**3-hydroxyisobutyryl-CoA hydrolase-like protein 1, mitochondrial (At3g60510) in Arabidopsis thaliana**

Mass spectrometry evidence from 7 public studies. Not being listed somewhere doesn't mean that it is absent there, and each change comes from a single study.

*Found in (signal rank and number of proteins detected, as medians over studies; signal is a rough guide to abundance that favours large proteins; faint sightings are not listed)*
  seedling — no. 2800 of 5500 (2 studies, 2500 to 3100)
  whole plant — no. 4000 of 8500 (2 studies, 3500 to 4400)
  seed — no. 4100 of 7800 (1 study)

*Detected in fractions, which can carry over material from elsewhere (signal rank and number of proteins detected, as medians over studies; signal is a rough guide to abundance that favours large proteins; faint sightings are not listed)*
  cell suspension culture, soluble fraction — no. 1200 of 6000 (1 study)

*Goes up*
  Arabidopsis thaliana Col-0 plants; carbon starvation vs control with carbon: 1.7× (n=4)

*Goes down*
  Arabidopsis thaliana plants; nitrogen starvation vs control with nitrogen, in atg5 knockout: 1.8× (n=4)
  Arabidopsis thaliana plants; nitrogen starvation vs control with nitrogen, in atg7 knockout: 1.7× (n=4)

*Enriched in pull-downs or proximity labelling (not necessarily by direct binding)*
  mRACE affinity purifications from Arabidopsis thaliana root cultures; mRACE pull-down of MTF-labelled mitochondria vs wild-type negative control, root cultures: 3.1× (n=3)